**Homo sapiens BCL2L2-PABPN1 (BCL2L2-PABPN1 readthrough)**

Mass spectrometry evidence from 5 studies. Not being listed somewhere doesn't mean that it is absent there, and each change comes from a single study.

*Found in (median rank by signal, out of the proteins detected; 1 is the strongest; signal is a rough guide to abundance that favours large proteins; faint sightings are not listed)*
- breast; rank 1900 of 7300 (1 study)
- white matter; rank 3700 of 6900 (1 study)
- pancreatic islets; rank 3100 of 4700 (1 study)

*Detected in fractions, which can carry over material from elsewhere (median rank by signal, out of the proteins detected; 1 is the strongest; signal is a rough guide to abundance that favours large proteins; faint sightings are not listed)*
- HEK293F cells, nucleus; rank 79 of 5100 (1 study)
- HEK293F cells, cytoplasm; rank 1300 of 5700 (1 study)

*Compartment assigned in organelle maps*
- nucleus; HEK293 cells

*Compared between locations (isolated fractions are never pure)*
- Homo sapiens HEK293F cells | nuclear fraction vs cytoplasmic fraction | 20× higher (n=4)